TACC3 – Transforming acidic coiled-coil containing protein 3, Sus scrofa [A0A287AT98]

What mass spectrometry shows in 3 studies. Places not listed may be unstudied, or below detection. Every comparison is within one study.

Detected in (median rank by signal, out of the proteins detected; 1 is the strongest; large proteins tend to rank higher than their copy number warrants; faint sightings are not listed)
peripheral blood mononuclear cells; rank 1900 of 2800 (1 study)
lung; rank 2800 of 6100 (1 study)
pancreatic ductal organoids; rank 5300 of 8300 (1 study)